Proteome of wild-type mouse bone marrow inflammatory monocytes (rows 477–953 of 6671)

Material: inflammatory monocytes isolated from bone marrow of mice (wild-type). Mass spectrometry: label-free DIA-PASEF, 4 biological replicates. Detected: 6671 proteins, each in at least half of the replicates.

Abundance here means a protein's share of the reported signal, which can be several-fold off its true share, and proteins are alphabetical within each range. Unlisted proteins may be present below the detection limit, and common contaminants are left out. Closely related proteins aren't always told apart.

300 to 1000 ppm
Gene	Accession	Description
Abcf1	Q6P542	ATP-binding cassette sub-family F member 1
Acads	Q07417	Short-chain specific acyl-CoA dehydrogenase, mitochondrial
Acin1	Q9JIX8	Apoptotic chromatin condensation inducer in the nucleus
Acot9	Q9R0X4	Acyl-coenzyme A thioesterase 9, mitochondrial
Adss1	P28650	Adenylosuccinate synthetase isozyme 1
Adss2	P46664	Adenylosuccinate synthetase isozyme 2
Aip	O08915	AH receptor-interacting protein
Ankfy1	Q810B6	Rabankyrin-5
Anxa11	P97384	Annexin A11
Ap2b1	Q9DBG3	AP-2 complex subunit beta
Arglu1	Q3UL36	Arginine and glutamate-rich protein 1
Arhgap1	Q5FWK3	Rho GTPase-activating protein 1
Arhgap17	Q3UIA2	Rho GTPase-activating protein 17
Arhgap45	D3Z7R7	Rho GTPase activating protein 45
Arhgef1	E9PUF7	Rho guanine nucleotide exchange factor (GEF) 1
Arsb	P50429	Arylsulfatase B
Atox1	O08997	Copper transport protein ATOX1
Atp2a2	O55143	Sarcoplasmic/endoplasmic reticulum calcium ATPase 2
Atp5mg	Q9CPQ8	ATP synthase F(0) complex subunit g, mitochondrial
Atp6v1d	P57746	V-type proton ATPase subunit D
Bcr	Q6PAJ1	Breakpoint cluster region protein
Bid	P70444	BH3-interacting domain death agonist
Blmh	Q8R016	Bleomycin hydrolase
Btf3	Q64152	Transcription factor BTF3
C3	P01027	Complement C3
Cacybp	Q9CXW3	Calcyclin-binding protein
Cap1	P40124	Adenylyl cyclase-associated protein 1
Capn2	O08529	Calpain-2 catalytic subunit
Caprin1	Q60865	Caprin-1
Capza1	P47753	F-actin-capping protein subunit alpha-1
Capza2	P47754	F-actin-capping protein subunit alpha-2
Cbx3	P23198	Chromobox protein homolog 3
Cbx5	Q61686	Chromobox protein homolog 5
Cct4	P80315	T-complex protein 1 subunit delta
Cct5	P80316	T-complex protein 1 subunit epsilon
Chmp4b	Q9D8B3	Charged multivesicular body protein 4b
Cmpk1	Q9DBP5	UMP-CMP kinase
Cnpy4	Q8BQ47	Protein canopy homolog 4
Colgalt1	Q8K297	Procollagen galactosyltransferase 1
Coro7	Q9D2V7	Coronin-7
Ctcf	Q61164	Transcriptional repressor CTCF
Ctsa	P16675	Lysosomal protective protein
Ctsd	P18242	Cathepsin D
Cyc1	Q9D0M3	Cytochrome c1, heme protein, mitochondrial
Cyrib	Q921M7	CYFIP-related Rac1 interactor B
Dad1	P61804	Dolichyl-diphosphooligosaccharide--protein glycosyltransferase subunit DAD1
Ddx21	Q9JIK5	Nucleolar RNA helicase 2
Diaph1	O08808	Protein diaphanous homolog 1
Dld	O08749	Dihydrolipoyl dehydrogenase, mitochondrial
Dnaja1	P63037	DnaJ homolog subfamily A member 1
Dnaja2	Q9QYJ0	DnaJ homolog subfamily A member 2
Dnajc8	Q6NZB0	DnaJ homolog subfamily C member 8
Dnm2	P39054	Dynamin-2
Eftud2	O08810	116 kDa U5 small nuclear ribonucleoprotein component
Eif2s1	Q6ZWX6	Eukaryotic translation initiation factor 2 subunit 1
Eif2s3x	Q9Z0N1	Eukaryotic translation initiation factor 2 subunit 3, X-linked
Eif4a2	P10630	Eukaryotic initiation factor 4A-II
Eif4e	P63073	Eukaryotic translation initiation factor 4E
Eif4h	Q9WUK2	Eukaryotic translation initiation factor 4H
Emd	O08579	Emerin
Eprs1	Q8CGC7	Bifunctional glutamate/proline--tRNA ligase
Epx	P49290	Eosinophil peroxidase
Esd	Q9R0P3	S-formylglutathione hydrolase
Ethe1	Q9DCM0	Persulfide dioxygenase ETHE1, mitochondrial
Ezr	P26040	Ezrin
Fabp5	Q05816	Fatty acid-binding protein 5
Fam50a	Q9WV03	Protein FAM50A
Fmnl1	Q9JL26	Formin-like protein 1
G3bp1	P97855	Ras GTPase-activating protein-binding protein 1
Galk1	Q9R0N0	Galactokinase
Glg1	Q61543	Golgi apparatus protein 1
Gm49368	Q3U1U4	Predicted gene, 49368
Gm49804	A0A3B2W864	Predicted gene, 49804
Gsn	P13020	Gelsolin
Gspt2	Q149F3	Eukaryotic peptide chain release factor GTP-binding subunit ERF3B
Gsr	P47791	Glutathione reductase, mitochondrial
Gsto1	O09131	Glutathione S-transferase omega-1
Gtf2i	Q9ESZ8	General transcription factor II-I
Gyg1	Q9R062	Glycogenin-1
H2-K1	P01901	H-2 class I histocompatibility antigen, K-B alpha chain
Hadha	Q8BMS1	Trifunctional enzyme subunit alpha, mitochondrial
Hdac1	O09106	Histone deacetylase 1
Hk1	P17710	Hexokinase-1
Hmgn2	P09602	Non-histone chromosomal protein HMG-17
Hnrnpr	Q8VHM5	Heterogeneous nuclear ribonucleoprotein R
Hnrnpul2	Q00PI9	Heterogeneous nuclear ribonucleoprotein U-like protein 2
Hpcal1	P62748	Hippocalcin-like protein 1
Hspe1	Q64433	10 kDa heat shock protein, mitochondrial
Hsph1	Q61699	Heat shock protein 105 kDa
Idh3a	Q9D6R2	Isocitrate dehydrogenase [NAD] subunit alpha, mitochondrial
Idh3g	P70404	Isocitrate dehydrogenase [NAD] subunit gamma 1, mitochondrial
Ilk	O55222	Scaffold protein ILK
Impdh2	P24547	Inosine-5'-monophosphate dehydrogenase 2
Inpp5d	Q9ES52	Phosphatidylinositol 3,4,5-trisphosphate 5-phosphatase 1
Iqgap2	Q3UQ44	Ras GTPase-activating-like protein IQGAP2
Irf2bp2	E9Q1P8	Interferon regulatory factor 2-binding protein 2
Lasp1	Q61792	LIM and SH3 domain protein 1
Lims1	Q99JW4	LIM and senescent cell antigen-like-containing domain protein 1
Lrpap1	P55302	Alpha-2-macroglobulin receptor-associated protein
Lrrfip1	Q3UZ39	Leucine-rich repeat flightless-interacting protein 1
Lsm14a	Q8K2F8	Protein LSM14 homolog A
Lsp1	P19973	Lymphocyte-specific protein 1
Magoh/Magohb	P61327	Protein mago nashi homolog
Map1s	Q8C052	Microtubule-associated protein 1S
Map2k2	Q63932	Dual specificity mitogen-activated protein kinase kinase 2
Mars1	Q68FL6	Methionine--tRNA ligase, cytoplasmic
Mbnl2	Q8C181	Muscleblind-like protein 2
Mcm4	P49717	DNA replication licensing factor MCM4
Mcm5	P49718	DNA replication licensing factor MCM5
Me2	Q99KE1	NAD-dependent malic enzyme, mitochondrial
Mlec	Q6ZQI3	Malectin
Mob1b/Mob1a	Q8BPB0	MOB kinase activator 1B
Mri1	Q9CQT1	Methylthioribose-1-phosphate isomerase
Msra	Q9D6Y7	Mitochondrial peptide methionine sulfoxide reductase
Mta2	Q9R190	Metastasis-associated protein MTA2
Mtco1	P00397	Cytochrome c oxidase subunit 1
Mthfd1l	Q3V3R1	Monofunctional C1-tetrahydrofolate synthase, mitochondrial
Myo18a	Q9JMH9	Unconventional myosin-XVIIIa
Naga	Q9QWR8	Alpha-N-acetylgalactosaminidase
Nasp	Q99MD9	Nuclear autoantigenic sperm protein
Ncapd2	A0A0R4J0H7	Condensin complex subunit 1
Ncf1	Q09014	Neutrophil cytosol factor 1
Ndufs1	Q91VD9	NADH-ubiquinone oxidoreductase 75 kDa subunit, mitochondrial
Ndufs2	Q91WD5	NADH dehydrogenase [ubiquinone] iron-sulfur protein 2, mitochondrial
Nop56	Q9D6Z1	Nucleolar protein 56
Nop58	Q6DFW4	Nucleolar protein 58
Nrm	Q8VC65	Nurim
Nudc	O35685	Nuclear migration protein nudC
Oat	P29758	Ornithine aminotransferase, mitochondrial
Odf2	A3KGV1	Outer dense fiber protein 2
Ola1	Q9CZ30	Obg-like ATPase 1
Otub1	Q7TQI3	Ubiquitin thioesterase OTUB1
Parp1	Q921K2	Poly [ADP-ribose] polymerase
Pcbp1	P60335	Poly(rC)-binding protein 1
Pck2	Q8BH04	Phosphoenolpyruvate carboxykinase [GTP], mitochondrial
Pdcd6ip	Q9WU78	Programmed cell death 6-interacting protein
Pdha1	P35486	Pyruvate dehydrogenase E1 component subunit alpha, somatic form, mitochondrial
Pds5a	Q6A026	Sister chromatid cohesion protein PDS5 homolog A
Pebp1	P70296	Phosphatidylethanolamine-binding protein 1
Phb1	P67778	Prohibitin 1
Phb2	O35129	Prohibitin-2
Pitpna	P53810	Phosphatidylinositol transfer protein alpha isoform
Pnkp	Q9JLV6	Bifunctional polynucleotide phosphatase/kinase
Pnn	O35691	Pinin
Poldip3	Q8BG81	Polymerase delta-interacting protein 3
Ppm1b	P36993	Protein phosphatase 1B
Ppp1ca	P62137	Serine/threonine-protein phosphatase PP1-alpha catalytic subunit
Ppp1r12a	Q9DBR7	Protein phosphatase 1 regulatory subunit 12A
Prkcd	P28867	Protein kinase C delta type
Prpf8	Q99PV0	Pre-mRNA-processing-splicing factor 8
Psat1	Q99K85	Phosphoserine aminotransferase
Psmb8	P28063	Proteasome subunit beta type-8
Psmc6	P62334	26S proteasome regulatory subunit 10B
Psmd6	Q99JI4	26S proteasome non-ATPase regulatory subunit 6
Purb	O35295	Transcriptional regulator protein Pur-beta
Qars1	Q8BML9	Glutamine--tRNA ligase
Rab14	Q91V41	Ras-related protein Rab-14
Rad54l2	Q99NG0	Helicase ARIP4
Rae1	Q8C570	mRNA export factor
Ranbp1	P34022	Ran-specific GTPase-activating protein
Rars1	Q9D0I9	Arginine--tRNA ligase, cytoplasmic
Raver1	Q9CW46	Ribonucleoprotein PTB-binding 1
Rhog	P84096	Rho-related GTP-binding protein RhoG
Rnaseh2b	Q80ZV0	Ribonuclease H2 subunit B
Rnh1	Q91VI7	Ribonuclease inhibitor
Rpl13a	P19253	Large ribosomal subunit protein uL13
Rpl18	P35980	Large ribosomal subunit protein eL18
Rpl23	P62830	Large ribosomal subunit protein uL14
Rpl34	Q9D1R9	Large ribosomal subunit protein eL34
Rpn2	Q9DBG6	Dolichyl-diphosphooligosaccharide--protein glycosyltransferase subunit 2
Rps13	P62301	Small ribosomal subunit protein uS15
Rps21	Q9CQR2	Small ribosomal subunit protein eS21
Rps25	P62852	Small ribosomal subunit protein eS25
Rps6	P62754	Small ribosomal subunit protein eS6
Rps6ka3	P18654	Ribosomal protein S6 kinase alpha-3
Rpsa	P14206	Small ribosomal subunit protein uS2
Rsu1	Q01730	Ras suppressor protein 1
Scamp3	O35609	Secretory carrier-associated membrane protein 3
Sdhd	Q9CXV1	Succinate dehydrogenase [ubiquinone] cytochrome b small subunit, mitochondrial
Septin2	P42208	Septin-2
Sf3a2	G3UVU2	Splicing factor 3a, subunit 2
Sf3b2	Q3UJB0	Splicing factor 3B subunit 2
Sgpl1	Q8R0X7	Sphingosine-1-phosphate lyase 1
Slc25a3	Q8VEM8	Solute carrier family 25 member 3
Smarcc2	Q6PDG5	SWI/SNF complex subunit SMARCC2
Smarcd2	Q99JR8	SWI/SNF-related matrix-associated actin-dependent regulator of chromatin subfamily D member 2
Smc4	Q8CG47	Structural maintenance of chromosomes protein 4
Snrpd1	P62315	Small nuclear ribonucleoprotein Sm D1
Snrpd2	P62317	Small nuclear ribonucleoprotein Sm D2
Srrt	Q99MR6	Serrate RNA effector molecule homolog
Srsf9	Q9D0B0	Serine/arginine-rich splicing factor 9
Ssrp1	Q08943	FACT complex subunit SSRP1
St13	Q99L47	Hsc70-interacting protein
Stat5a	P42230	Signal transducer and activator of transcription 5A
Stt3a	P46978	Dolichyl-diphosphooligosaccharide--protein glycosyltransferase subunit STT3A
Suclg1	Q9WUM5	Succinate--CoA ligase [ADP/GDP-forming] subunit alpha, mitochondrial
Syk	P48025	Tyrosine-protein kinase SYK
Tapbp	Q9R233	Tapasin
Tmed10	Q9D1D4	Transmembrane emp24 domain-containing protein 10
Tmed2	Q9R0Q3	Transmembrane emp24 domain-containing protein 2
Top1	Q04750	DNA topoisomerase 1
Txndc12	Q9CQU0	Thioredoxin domain-containing protein 12
Tyms	P07607	Thymidylate synthase
U2surp	Q6NV83	U2 snRNP-associated SURP motif-containing protein
Ube2n	P61089	Ubiquitin-conjugating enzyme E2 N
Ubtf	A2AWT5	Upstream binding transcription factor, RNA polymerase I
Uqcrc2	Q9DB77	Cytochrome b-c1 complex subunit 2, mitochondrial
Vapa	Q9WV55	Vesicle-associated membrane protein-associated protein A
Vcl	Q64727	Vinculin
Vps29	Q9QZ88	Vacuolar protein sorting-associated protein 29
Vps35	Q9EQH3	Vacuolar protein sorting-associated protein 35
Vrk1	Q80X41	Serine/threonine-protein kinase VRK1
Xpnpep1	Q3UE92	X-prolyl aminopeptidase (aminopeptidase P) 1, soluble
Xrn2	Q9DBR1	5'-3' exoribonuclease 2

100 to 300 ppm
Gene	Accession	Protein
Abi1	Q8CBW3	Abl interactor 1
Acot7	E9PYH2	Acyl-CoA thioesterase 7
Actr1a	P61164	Alpha-centractin
Acy1	A0A0R4J050	N-acyl-aliphatic-L-amino acid amidohydrolase
Adk	P55264	Adenosine kinase
Ahsa1	Q8BK64	Activator of 90 kDa heat shock protein ATPase homolog 1
Ak2	Q9WTP6	Adenylate kinase 2, mitochondrial
Aldh18a1	Q9Z110	Delta-1-pyrroline-5-carboxylate synthase
Aldh1b1	Q9CZS1	Aldehyde dehydrogenase X, mitochondrial
Ampd2	Q9DBT5	AMP deaminase 2
Ap1m1	P35585	AP-1 complex subunit mu-1
Ap2a2	P17427	AP-2 complex subunit alpha-2
Apaf1	O88879	Apoptotic protease-activating factor 1
Apex1	P28352	DNA repair nuclease/redox regulator APEX1
Apobr	Q8VBT6	Apolipoprotein B receptor
App	P12023	Amyloid-beta precursor protein
Aqr	Q8CFQ3	RNA helicase aquarius
Arcn1	Q5XJY5	Coatomer subunit delta
Arf5	P84084	ADP-ribosylation factor 5
Arhgef2	Q60875	Rho guanine nucleotide exchange factor 2
Arpp19	P56212	cAMP-regulated phosphoprotein 19
Asl	Q91YI0	Argininosuccinate lyase
Atad3a	Q925I1	ATPase family AAA domain-containing protein 3A
Atp1a3	Q6PIC6	Sodium/potassium-transporting ATPase subunit alpha-3
Atp1b3	P97370	Sodium/potassium-transporting ATPase subunit beta-3
Atp2a3	B1ATS5	Calcium-transporting ATPase
Brd4	Q9ESU6	Bromodomain-containing protein 4
Brk1	Q91VR8	Protein BRICK1
Cad	B2RQC6	Multifunctional protein CAD
Casp8	O89110	Caspase-8
Cbfb	Q08024	Core-binding factor subunit beta
Cd44	P15379	CD44 antigen
Cdk1	P11440	Cyclin-dependent kinase 1
Celf2	Q9Z0H4	CUGBP Elav-like family member 2
Cep350	E9Q309	Centrosome-associated protein 350
Chdh	Q8BJ64	Choline dehydrogenase, mitochondrial
Ciao1	Q99KN2	Probable cytosolic iron-sulfur protein assembly protein CIAO1
Clta	O08585	Clathrin light chain A
Copa	Q8CIE6	Coatomer subunit alpha
Copb1	Q9JIF7	Coatomer subunit beta
Copb2	O55029	Coatomer subunit beta'
Copg1	Q9QZE5	Coatomer subunit gamma-1
Cops2	P61202	COP9 signalosome complex subunit 2
Cox5b	P19536	Cytochrome c oxidase subunit 5B, mitochondrial
Cox6b1	P56391	Cytochrome c oxidase subunit 6B1
Cpne3	Q8BT60	Copine-3
Cpsf6	Q6NVF9	Cleavage and polyadenylation specificity factor subunit 6
Cse1l	Q9ERK4	Exportin-2
Csnk2b	P67871	Casein kinase II subunit beta
Ctps1	P70698	CTP synthase 1
Ctps2	P70303	CTP synthase 2
Ctsc	P97821	Dipeptidyl peptidase 1
Cyb5a	P56395	Cytochrome b5
Cyb5b	Q9CQX2	Cytochrome b5 type B
Cyba	Q61462	Cytochrome b-245 light chain
Cybc1	Q3TYS2	Cytochrome b-245 chaperone 1
Cyfip1	Q7TMB8	Cytoplasmic FMR1-interacting protein 1
Dazap1	Q9JII5	DAZ-associated protein 1
Dbi	P31786	Acyl-CoA-binding protein
Dcps	Q9DAR7	m7GpppX diphosphatase
Ddx17	Q501J6	Probable ATP-dependent RNA helicase DDX17
Ddx18	Q8K363	ATP-dependent RNA helicase DDX18
Dhrs1	Q99L04	Dehydrogenase/reductase SDR family member 1
Dkc1	Q9ESX5	H/ACA ribonucleoprotein complex subunit DKC1
Dnajb11	Q99KV1	DnaJ homolog subfamily B member 11
Dnajc2	P54103	DnaJ homolog subfamily C member 2
Dnajc9	Q91WN1	DnaJ homolog subfamily C member 9
Dock10	Q8BZN6	Dedicator of cytokinesis protein 10
Dock2	Q8C3J5	Dedicator of cytokinesis protein 2
Ear6	Q923L7	Ear6 protein
Eci1	P42125	Enoyl-CoA delta isomerase 1, mitochondrial
Edf1	Q9JMG1	Endothelial differentiation-related factor 1
Eef1d	A0A0R4J1L2	Eukaryotic translation elongation factor 1 delta (guanine nucleotide exchange protein)
Eif3d	O70194	Eukaryotic translation initiation factor 3 subunit D
Eif3f	Q9DCH4	Eukaryotic translation initiation factor 3 subunit F
Eif3g	Q9Z1D1	Eukaryotic translation initiation factor 3 subunit G
Eif3h	Q91WK2	Eukaryotic translation initiation factor 3 subunit H
Eif3k	Q9DBZ5	Eukaryotic translation initiation factor 3 subunit K
Eif5b	Q05D44	Eukaryotic translation initiation factor 5B
Eif6	O55135	Eukaryotic translation initiation factor 6
Elmo1	Q8BPU7	Engulfment and cell motility protein 1
Elmo2	Q8BHL5	Engulfment and cell motility protein 2
Eloc	P83940	Elongin-C
Eno2	P17183	Gamma-enolase
Erp29	P57759	Endoplasmic reticulum resident protein 29
Erp44	Q9D1Q6	Endoplasmic reticulum resident protein 44
Fam107b	Q3TGF2	Protein FAM107B
Fam162a	Q9D6U8	Protein FAM162A
Fasn	P19096	Fatty acid synthase
Fcer1g	P20491	High affinity immunoglobulin epsilon receptor subunit gamma
Fh	P97807	Fumarate hydratase, mitochondrial
Fis1	Q9CQ92	Mitochondrial fission 1 protein
Fkbp1a	P26883	Peptidyl-prolyl cis-trans isomerase FKBP1A
Fth1	P09528	Ferritin heavy chain
Fubp1	Q91WJ8	Far upstream element-binding protein 1
G3bp2	P97379	Ras GTPase-activating protein-binding protein 2
Gars1	Q9CZD3	Glycine--tRNA ligase
Git2	E9PVA6	GIT ArfGAP 2
Glo1	Q9CPU0	Lactoylglutathione lyase
Gorasp2	Q99JX3	Golgi reassembly-stacking protein 2
Hat1	Q8BY71	Histone acetyltransferase type B catalytic subunit
Hdgf	P51859	Hepatoma-derived growth factor
Hdlbp	Q8VDJ3	Vigilin
Hexa	P29416	Beta-hexosaminidase subunit alpha
Hint1	P70349	Adenosine 5'-monophosphoramidase HINT1
Hnrnpdl	Q9Z130	Heterogeneous nuclear ribonucleoprotein D-like
Hnrnpll	Q921F4	Heterogeneous nuclear ribonucleoprotein L-like
Hps1	O08983	BLOC-3 complex member HPS1
Hsd17b4	P51660	Peroxisomal multifunctional enzyme type 2
Hspa1b/Hspa1a	P17879	Heat shock 70 kDa protein 1B
Ide	Q8CGB9	Insulin degrading enzyme
Il16	O54824	Pro-interleukin-16
Ilf3	A0A1L1STE4	Interleukin enhancer binding factor 3
Itga1	Q3V3R4	Integrin alpha-1
Itga2b	Q9QUM0	Integrin alpha-IIb
Itgb1	P09055	Integrin beta-1
Itgb7	P26011	Integrin beta-7
Kars1	Q99MN1	Lysine--tRNA ligase
Kif5b	Q61768	Kinesin-1 heavy chain
Kpna4	O35343	Importin subunit alpha-3
Lcp2	Q60787	Lymphocyte cytosolic protein 2
Ldhb	P16125	L-lactate dehydrogenase B chain
Lig1	Q8R055	DNA ligase
Luc7l3	Q5SUF2	Luc7-like protein 3
Luzp1	Q8R4U7	Leucine zipper protein 1
M6pr	P24668	Cation-dependent mannose-6-phosphate receptor
Man2b1	O09159	Lysosomal alpha-mannosidase
Map2k1	P31938	Dual specificity mitogen-activated protein kinase kinase 1
Mapkapk2	P49138	MAP kinase-activated protein kinase 2
Mfsd10	Q9D2V8	Major facilitator superfamily domain-containing protein 10
Mical1	Q8VDP3	[F-actin]-monooxygenase MICAL1
Mlkl	Q9D2Y4	Mixed lineage kinase domain-like protein
Mmaa	Q8C7H1	Methylmalonic aciduria type A homolog, mitochondrial
Mndal	D0QMC3	Myeloid cell nuclear differentiation antigen-like protein
Msh6	P54276	DNA mismatch repair protein Msh6
Mybbp1a	Q7TPV4	Myb-binding protein 1A
Naa15	G3X8Y3	N(alpha)-acetyltransferase 15, NatA auxiliary subunit
Nars1	Q8BP47	Asparagine--tRNA ligase, cytoplasmic
Nckap1l	Q8K1X4	Nck-associated protein 1-like
Ndufb10	Q9DCS9	NADH dehydrogenase [ubiquinone] 1 beta subcomplex subunit 10
Ndufv1	Q91YT0	NADH dehydrogenase [ubiquinone] flavoprotein 1, mitochondrial
Nsf	P46460	Vesicle-fusing ATPase
Nsfl1c	Q9CZ44	NSFL1 cofactor p47
Nsun2	Q1HFZ0	RNA cytosine C(5)-methyltransferase NSUN2
Nucb1	Q02819	Nucleobindin-1
Nup205	A0A0J9YUD5	Nucleoporin 205
Nup210	Q9QY81	Nuclear pore membrane glycoprotein 210
Nup93	Q8BJ71	Nuclear pore complex protein Nup93
Ostf1	Q62422	Osteoclast-stimulating factor 1
Oxct1	Q9D0K2	Succinyl-CoA:3-ketoacid coenzyme A transferase 1, mitochondrial
Padi2	Q08642	Protein-arginine deiminase type-2
Pak2	Q8CIN4	Serine/threonine-protein kinase PAK 2
Papss2	O88428	Bifunctional 3'-phosphoadenosine 5'-phosphosulfate synthase 2
Pcnp	Q6P8I4	PEST proteolytic signal-containing nuclear protein
Pdap1	Q3UHX2	28 kDa heat- and acid-stable phosphoprotein
Pds5b	Q4VA53	Sister chromatid cohesion protein PDS5 homolog B
Pepd	Q11136	Xaa-Pro dipeptidase
Pfkp	Q9WUA3	ATP-dependent 6-phosphofructokinase, platelet type
Pgrmc1	O55022	Membrane-associated progesterone receptor component 1
Phgdh	Q61753	D-3-phosphoglycerate dehydrogenase
Pigk	Q9CXY9	GPI-anchor transamidase
Pigs	Q6PD26	GPI-anchor transamidase component PIGS
Pld4	Q8BG07	5'-3' exonuclease PLD4
Polr2a	P08775	DNA-directed RNA polymerase II subunit RPB1
Ppp2r1b	Q7TNP2	Serine/threonine-protein phosphatase 2A 65 kDa regulatory subunit A beta isoform
Ppp5c	Q60676	Serine/threonine-protein phosphatase 5
Prdx2	Q61171	Peroxiredoxin-2
Prim2	P33610	DNA primase large subunit
Prkacb	P68181	cAMP-dependent protein kinase catalytic subunit beta
Prps1	Q9D7G0	Ribose-phosphate pyrophosphokinase 1
Psmb6	Q60692	Proteasome subunit beta type-6
Psmb7	P70195	Proteasome subunit beta type-7
Psmc3	O88685	26S proteasome regulatory subunit 6A
Psmc5	P62196	26S proteasome regulatory subunit 8
Psmd13	Q9WVJ2	26S proteasome non-ATPase regulatory subunit 13
Psmd3	P14685	26S proteasome non-ATPase regulatory subunit 3
Psmd7	P26516	26S proteasome non-ATPase regulatory subunit 7
Ptpn1	P35821	Tyrosine-protein phosphatase non-receptor type 1
Pygl	Q9ET01	Glycogen phosphorylase, liver form
Rab32	Q9CZE3	Ras-related protein Rab-32
Rab8b	P61028	Ras-related protein Rab-8B
Rad23b	P54728	UV excision repair protein RAD23 homolog B
Rasa4	Q6PFQ7	Ras GTPase-activating protein 4
Rasgrp2	Q9QUG9	RAS guanyl-releasing protein 2
Rbm25	B2RY56	RNA-binding protein 25
Rcc1	Q8VE37	Regulator of chromosome condensation
Rcsd1	Q3UZA1	CapZ-interacting protein
Rer1	Q9CQU3	Protein RER1
Rpl22	P67984	Large ribosomal subunit protein eL22
Rpl27a	P14115	Large ribosomal subunit protein uL15
Rpl39	P62892	Large ribosomal subunit protein eL39
Rsl1d1	Q8BVY0	Ribosomal L1 domain-containing protein 1
Rtcb	Q99LF4	RNA-splicing ligase RtcB homolog
Rtn4	Q99P72	Reticulon-4
Ruvbl2	Q9WTM5	RuvB-like 2
Sar1b	Q9CQC9	Small COPII coat GTPase SAR1B
Sf3a1	Q8K4Z5	Splicing factor 3A subunit 1
Sf3a3	Q9D554	Splicing factor 3A subunit 3
Sf3b6	P59708	Splicing factor 3B subunit 6
Sgta	Q8BJU0	Small glutamine-rich tetratricopeptide repeat-containing protein alpha
Sh3bgrl3	Q91VW3	SH3 domain-binding glutamic acid-rich-like protein 3
Sh3bp1	P55194	SH3 domain-binding protein 1
Shmt1	P50431	Serine hydroxymethyltransferase, cytosolic
Skap2	Q3UND0	Src kinase-associated phosphoprotein 2
Slk	O54988	STE20-like serine/threonine-protein kinase
Smarca4	Q3TKT4	SWI/SNF-related matrix-associated actin-dependent regulator of chromatin subfamily A member 4
Smarca5	Q91ZW3	SWI/SNF-related matrix-associated actin-dependent regulator of chromatin subfamily A member 5
Smc3	Q9CW03	Structural maintenance of chromosomes protein 3
Smchd1	Q6P5D8	Structural maintenance of chromosomes flexible hinge domain-containing protein 1
Snrnp200	Q6P4T2	U5 small nuclear ribonucleoprotein 200 kDa helicase
Snrpb2	Q9CQI7	U2 small nuclear ribonucleoprotein B''
Snu13	Q9D0T1	NHP2-like protein 1
Snx1	Q6NZD2	Sorting nexin-1
Snx12	O70493	Sorting nexin-12
Snx2	Q9CWK8	Sorting nexin-2
Srp72	E9Q740	Signal recognition particle subunit SRP72
Srp9	P49962	Signal recognition particle 9 kDa protein
Srpk1	O70551	SRSF protein kinase 1
Srsf10	Q9R0U0	Serine/arginine-rich splicing factor 10
Srsf5	O35326	Serine/arginine-rich splicing factor 5
Srsf6	Q3TWW8	Serine/arginine-rich splicing factor 6
Stk10	O55098	Serine/threonine-protein kinase 10
Strap	Q9Z1Z2	Serine-threonine kinase receptor-associated protein
Stt3b	A0A0R4J0D3	dolichyl-diphosphooligosaccharide--protein glycotransferase
Sub1	P11031	Activated RNA polymerase II transcriptional coactivator p15
Sugt1	Q9CX34	Protein SGT1 homolog
Syne3	Q4FZC9	Nesprin-3
Szrd1	Q6NXN1	SUZ RNA-binding domain-containing
Tars1	Q9D0R2	Threonine--tRNA ligase 1, cytoplasmic
Tbc1d15	Q9CXF4	TBC1 domain family member 15
Tbl1xr1	Q8BHJ5	F-box-like/WD repeat-containing protein TBL1XR1
Tcirg1	Q9JHF5	V-type proton ATPase subunit a
Thbs1	P35441	Thrombospondin-1
Tm9sf3	Q9ET30	Transmembrane 9 superfamily member 3
Tmed5	Q9CXE7	Transmembrane emp24 domain-containing protein 5
Tnfaip8	Q921Z5	Tumor necrosis factor alpha-induced protein 8
Top2b	Q64511	DNA topoisomerase 2-beta
Tor1aip1	Q921T2	Torsin-1A-interacting protein 1
Tpp2	Q64514	Tripeptidyl-peptidase 2
Tpr	F6ZDS4	Nucleoprotein TPR
Tpt1	P63028	Translationally-controlled tumor protein
Trap1	Q9CQN1	Heat shock protein 75 kDa, mitochondrial
Trmt112	Q9DCG9	Multifunctional methyltransferase subunit TRM112-like protein
Tsn	Q62348	Translin
Tuba1a	P68369	Tubulin alpha-1A chain
Twf2	Q9Z0P5	Twinfilin-2
U2af2	P26369	Splicing factor U2AF 65 kDa subunit
Ubl4a	P21126	Ubiquitin-like protein 4A
Ubr4	A2AN08	E3 ubiquitin-protein ligase UBR4
Uchl3	Q9JKB1	Ubiquitin carboxyl-terminal hydrolase isozyme L3
Ufc1	Q9CR09	Ubiquitin-fold modifier-conjugating enzyme 1
Ugp2	Q91ZJ5	UTP--glucose-1-phosphate uridylyltransferase
Ugt1a7	Q6ZQM8	UDP-glucuronosyltransferase 1A7
Upf1	Q9EPU0	Regulator of nonsense transcripts 1
Uqcrb	Q9D855	Cytochrome b-c1 complex subunit 7
Vasp	P70460	Vasodilator-stimulated phosphoprotein
Vdac2	G3UX26	Voltage-dependent anion channel 2
Vps25	Q9CQ80	Vacuolar protein-sorting-associated protein 25
Wars1	P32921	Tryptophan--tRNA ligase, cytoplasmic
Wdr26	A0A494BB75	WD repeat domain 26
Xdh	Q00519	Xanthine dehydrogenase/oxidase
Zc3hav1	D3Z5I1	Zinc finger CCCH type, antiviral 1
Znf668	Q8K2R5	Zinc finger protein 668